# Proteome of whole unfed Ixodes ricinus larvae [1-209 of 419]

Unfed larvae of the castor bean tick Ixodes ricinus, which have never taken a blood meal, were crushed whole and their soluble proteins extracted. The sample is the blood-free baseline in a study following how host blood proteins persist through the moult from larva to nymph. Tick proteins were identified against the genome of the related species Ixodes scapularis, so names and accessions are those of their closest I. scapularis counterparts.

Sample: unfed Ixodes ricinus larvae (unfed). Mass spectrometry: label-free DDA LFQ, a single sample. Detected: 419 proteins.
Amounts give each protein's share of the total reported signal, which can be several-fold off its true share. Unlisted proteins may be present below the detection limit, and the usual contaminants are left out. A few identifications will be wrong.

gene,name,amount (%)
IscW_ISCW021709,Hemelipoglyco-carrier protein,13
8037993,Putative salivary protein,8
IscW_ISCW021710,"Heme lipoprotein, putative",7.6
IscW_ISCW013727,"Vitellogenin, putative",5.8
IscW_ISCW024299,Hemelipoglyco-carrier protein,5
8053082,"Secreted cystatin, putative",3.8
IscW_ISCW012424,Hemelipoglyco-carrier protein,3.8
IscW_ISCW008202,"Tropomyosin invertebrate, putative",2.7
IscW_ISCW018602,Salivary cystatin-L2,2.6
IscW_ISCW011371,Fructose-bisphosphate aldolase,1.4
8028036,"Lysosomal acid phosphatase, putative",1.3
IscW_ISCW021228,"Vitellogenin, putative",1.3
8030707,Histone H2B,1.2
IscW_ISCW021238,Uncharacterized protein,1.2
IscW_ISCW015350,"Peptidase, putative",1.1
IscW_ISCW008184,Calreticulin,0.86
IscW_ISCW021350,"DNA replication factor/protein phosphatase inhibitor SET/SPR-2, putative",0.83
8028863,Malate dehydrogenase,0.71
IscW_ISCW014417,143-3 isoform A isoform 2 family protein,0.7
8024767,"Mapmodulin, putative",0.69
B7PAI5,"ATP:guanido phosphotransferase, Nterminal domain-containing protein",0.68
IscW_ISCW017666,2-phospho-D-glycerate hydro-lyase,0.56
IscW_ISCW021704,Hemelipoglyco-carrier protein,0.55
IscW_ISCW009063,"Tropomyosin, putative",0.53
IscW_ISCW017350,"DNA-binding protein, putative",0.51
IscW_ISCW013566,"Alpha-actinin, putative",0.5
8053012,Glyceraldehyde-3-phosphate dehydrogenase,0.48
IscW_ISCW010016,"3-hydroxyisobutyryl-CoA hydrolase, mitochondrial",0.45
IscW_ISCW003124,"Secreted salivary gland peptide, putative",0.43
IscW_ISCW014868,Glucose-6-phosphate isomerase,0.42
IscW_ISCW003862,"Serine proteinase inhibitor, putative",0.41
IscW_ISCW019887,"Alpha-2-macroglobulin, putative",0.41
IscW_ISCW020197,Pyruvate kinase,0.4
IscW_ISCW014049,"Peritrophic membrane chitin binding protein, putative",0.39
B7QDV1,"Histone, putative",0.38
8024136,"Cathepsin B endopeptidase, putative",0.37
IscW_ISCW017124,"Catalase, putative",0.37
8034110,Peptidyl-prolyl cis-trans isomerase,0.36
8043635,"Fatty acid-binding protein FABP, putative",0.36
IscW_ISCW024435,"Serpin-4 precursor, putative",0.35
IscW_ISCW023777,"Alpha-macroglobulin, putative",0.34
IscW_ISCW007552,"Peroxinectin, putative",0.33
IscW_ISCW023620,"Secreted salivary gland peptide, putative",0.32
8030708,Histone H2A,0.3
8027107,"Heat shock protein, putative",0.29
IscW_ISCW023167,"Secreted salivary gland peptide, putative",0.28
IscW_ISCW011376,"Multifunctional chaperone, putative",0.28
8041209,"Secreted protein, putative",0.25
IscW_ISCW013006,"Arginine kinase, putative",0.24
8030724,"Glutathione S-transferase, putative",0.24
8038114,"Secreted protein, putative",0.24
8024633,Protein disulfide-isomerase,0.23
IscW_ISCW004208,Beta-hexosaminidase,0.22
IscW_ISCW011771,"Cystatin-2 precursor, putative",0.21
8037613,Adenosine kinase,0.21
IscW_ISCW004526,Vitellogenin domain-containing protein,0.21
IscW_ISCW023506,Transaldolase,0.2
8037869,Protein disulfide-isomerase,0.2
8035005,"16 kDa thioredoxion, putative",0.2
IscW_ISCW004528,Uncharacterized protein,0.19
8031760,"Glyoxylate/hydroxypyruvate reductase, putative",0.19
IscW_ISCW016230,"Histone H1, putative",0.17
IscW_ISCW001850,"DEK domain-containing protein, putative",0.16
IscW_ISCW001818,"Homocysteine S-methyltransferase, putative",0.16
IscW_ISCW005413,"Myosin regulatory light chain, putative",0.16
IscW_ISCW021575,"Glyoxalase, putative",0.16
IscW_ISCW013475,"Lipophorin receptor, putative",0.16
A0A1S4KP66,Uncharacterized protein,0.16
IscW_ISCW008598,"Calmodulin, putative",0.15
IscW_ISCW007624,Malate dehydrogenase,0.15
IscW_ISCW012082,"Aldehyde dehydrogenase, putative",0.15
8040897,Glutathione transferase,0.15
IscW_ISCW005863,"Cuticular protein, putative",0.15
8034180,"Phosphoglycerate mutase (2,3-diphosphoglycerate-independent)",0.14
IscW_ISCW002824,"Secreted protein, putative",0.14
IscW_ISCW023623,"Serpin-4 precursor, putative",0.14
IscW_ISCW012685,"Myosin light chain 1, putative",0.14
IscW_ISCW023621,"Secreted salivary gland peptide, putative",0.14
IscW_ISCW007008,"Midgut cysteine proteinase, putative",0.14
8043249,Nucleoside diphosphate kinase,0.14
IscW_ISCW008869,Triosephosphate isomerase,0.14
IscW_ISCW016762,"LIM domain-containing protein, putative",0.14
B7Q370,Calmodulin,0.13
8052043,"Muscle LIM protein isoform A isoform, putative",0.13
IscW_ISCW021706,Hemelipoglyco-carrier protein,0.13
IscW_ISCW016446,"Paramyosin, putative",0.13
8023952,Secreted protein,0.13
IscW_ISCW002198,"Secreted protein, putative",0.12
IscW_ISCW014675,Hemelipoglyco-carrier protein,0.12
IscW_ISCW003575,Beta-N-acetylhexosaminidase,0.12
IscW_ISCW023334,Ferritin,0.12
IscW_ISCW000885,"Alpha-1,4 glucan phosphorylase",0.12
IscW_ISCW017293,"Cuticle protein, putative",0.11
8025869,"Chloride channel, putative",0.11
8040669,"ADP-ribose pyrophosphatase, putative",0.11
IscW_ISCW013099,Dipeptidyl aminopeptidase III,0.11
8028154,Peptidyl-prolyl cis-trans isomerase,0.11
A0A1S4M551,"Actin, putative",0.11
IscW_ISCW003221,4a-hydroxytetrahydrobiopterin dehydratase,0.11
IscW_ISCW012509,ATP synthase subunit beta,0.1
IscW_ISCW022517,Glutathione peroxidase,0.1
IscW_ISCW003494,Cathepsin C,0.099
8050439,"Chaperonin subunit, putative",0.095
IscW_ISCW015592,Calmodulin,0.094
8051791,"Cuticular protein, putative",0.091
IscW_ISCW009586,Citrate synthase,0.088
8034465,"GOT2 aspartate aminotransferase, putative",0.087
IscW_ISCW010532,"Alkyl hydroperoxide reductase, thiol specific antioxidant, putative",0.085
8035757,Menorin-like domain-containing protein,0.083
8036358,"Serpin-2 precursor, putative",0.083
IscW_ISCW011260,Malic enzyme,0.082
IscW_ISCW004529,"Apolipophorin, putative",0.082
IscW_ISCW017892,Rab GDP dissociation inhibitor,0.082
IscW_ISCW015616,Phosphoglycerate kinase,0.081
IscW_ISCW009471,Phospholipase B-like,0.08
IscW_ISCW003037,"Prolylcarboxypeptidase, putative",0.08
IscW_ISCW018238,4-hydroxyphenylpyruvate dioxygenase,0.08
IscW_ISCW020189,Aldehyde dehydrogenase (NAD(+)),0.079
IscW_ISCW024608,"General transcription factor ii, putative",0.077
8051659,"Heat shock protein, putative",0.076
IscW_ISCW017764,"Kettin, putative",0.076
8053400,"Actin depolymerizing factor, putative",0.075
IscW_ISCW003476,"PDZ domain-containing protein, putative",0.074
IscW_ISCW010191,Peptidylprolyl isomerase,0.072
8051027,Isocitrate dehydrogenase,0.071
IscW_ISCW023441,"Troponin, putative",0.071
IscW_ISCW007783,AICAR transformylase/inosine monophosphate cyclohydrolase,0.071
IscW_ISCW023443,"Troponin I protein, putative",0.071
8032367,"Heat shock protein 20.5, putative",0.071
IscW_ISCW019882,"Alpha-macroglobulin, putative",0.07
B7PH12,"Glutathione S-transferase, putative",0.07
IscW_ISCW020878,"Rho GDP dissociation inhibitor, putative",0.069
8039213,ATP synthase subunit alpha,0.068
IscW_ISCW000348,"Secreted mucin MUC17, putative",0.067
8024635,"Janus-A, putative",0.066
IscW_ISCW009046,Beta-N-acetylhexosaminidase,0.066
IscW_ISCW005779,"Cysteine proteinase, putative",0.066
IscW_ISCW012920,"Glucosidase II, putative",0.065
IscW_ISCW001432,Uncharacterized protein,0.065
IscW_ISCW023591,Acetyl-CoA deacylase,0.064
IscW_ISCW006422,"Cuticular protein, putative",0.063
IscW_ISCW003477,"PDZ domain-containing protein, putative",0.063
8024634,"Janus-A, putative",0.063
IscW_ISCW009569,Glutathione transferase,0.062
8053959,Proteasome subunit alpha type,0.062
IscW_ISCW002354,"Calumenin, putative",0.062
B7QCE4,"Short-chain alcohol dehydrogenase, putative",0.062
IscW_ISCW014530,"Glutamate decarboxylase, putative",0.062
IscW_ISCW005147,"Cuticlin, putative",0.06
IscW_ISCW001204,Uncharacterized protein,0.059
IscW_ISCW002432,Prolyl endopeptidase,0.058
IscW_ISCW005292,Fructose-bisphosphatase,0.058
8032793,"Glycoprotein gC1qBP, putative",0.058
8050801,"Secreted protein, putative",0.057
8041520,"Salivary lipid interacting protein, putative",0.057
IscW_ISCW014718,"Aspartate aminotransferase, putative",0.057
8043087,"RNA binding motif-containing protein, putative",0.057
IscW_ISCW021552,"GGY domain-containing protein, putative",0.056
IscW_ISCW002386,"Calcium-dependent cysteine protease, putative",0.055
IscW_ISCW021021,Moesin/ezrin/radixin homolog 1,0.055
8032280,Beta-galactosidase,0.055
IscW_ISCW024717,"Secreted salivary gland peptide, putative",0.054
IscW_ISCW013567,Uncharacterized protein,0.054
IscW_ISCW016323,"Chitinase, putative",0.054
IscW_ISCW015944,Adenosylhomocysteinase,0.054
IscW_ISCW011438,"RNA-binding protein musashi, putative",0.053
8034622,Eukaryotic translation initiation factor 5A,0.053
IscW_ISCW003100,CYTOSOL_AP domain-containing protein,0.053
IscW_ISCW015100,Carbonic anhydrase,0.053
IscW_ISCW017709,"Heat shock protein 20.6, putative",0.053
IscW_ISCW001340,"Myosin heavy chain, skeletal muscle or cardiac muscle, putative",0.051
8036375,"Calcyphosine/tpp, putative",0.05
IscW_ISCW018188,Alpha-galactosidase,0.05
IscW_ISCW002001,"Estradiol 17-beta-dehydrogenase, putative",0.049
IscW_ISCW002128,"Aldo-keto reductase, putative",0.049
IscW_ISCW007116,"Limbic system-associated membrane protein, putative",0.049
IscW_ISCW018418,"ATP synthase H+ transporting, F1 complex, delta subunit precursor, putative",0.048
IscW_ISCW007146,"RNA-binding protein musashi, putative",0.048
8037647,WD repeat-containing protein 55 homolog,0.048
IscW_ISCW006167,"Trypsin, putative",0.047
IscW_ISCW013550,"Protein kinase C substrate, 80 KD protein, heavy chain, putative",0.047
IscW_ISCW013029,"Peritrophin A, putative",0.046
8043486,Maleylacetoacetate isomerase,0.046
Tctp,Translationally-controlled tumor protein homolog,0.046
8052379,Thioredoxin,0.046
IscW_ISCW008219,Superoxide dismutase,0.045
IscW_ISCW012586,"Phosphoglucomutase, putative",0.044
IscW_ISCW015967,D-3-phosphoglycerate dehydrogenase,0.044
IscW_ISCW002084,Immunoglobulin iset domain-containing protein,0.043
IscW_ISCW005803,"Glutathione S-transferase, putative",0.043
IscW_ISCW002027,"Myosin regulatory light chain, putative",0.042
8028503,Alpha-galactosidase,0.042
IscW_ISCW005479,GST N-terminal domain-containing protein,0.042
8025952,Palmitoyl-protein hydrolase 1,0.042
IscW_ISCW000237,Inorganic diphosphatase,0.041
B7P2A3,"Thioredoxin H2 protein, putative",0.041
B7PC62,"Short chain alcohol dehydrogenase, putative",0.04
8044130,Tubulin alpha chain,0.04
IscW_ISCW004025,DNA damage-binding protein 1,0.04
IscW_ISCW009570,Glutathione transferase,0.04
IscW_ISCW014791,Carbonyl reductase (NADPH),0.039
IscW_ISCW000192,Uncharacterized protein,0.039
8050866,"Reticulocalbin, putative",0.039
IscW_ISCW011368,"Beta-ureidopropionase, putative",0.038
IscW_ISCW022060,Uncharacterized protein,0.038
IscW_ISCW005254,Glycerol-3-phosphate dehydrogenase,0.038
IscW_ISCW006112,"Glycogenin-1, putative",0.038
IscW_ISCW003108,"Secreted protein, putative",0.037
B7PD73,Alpha-L-fucosidase,0.037

Heme- and lipid-binding hemelipoglyco-carrier proteins and vitellogenins lead the list, consistent with yolk reserves that larvae inherit from the mother and live on until their first meal. Secreted salivary proteins and cystatins also rank high, reflecting salivary glands already stocked for feeding.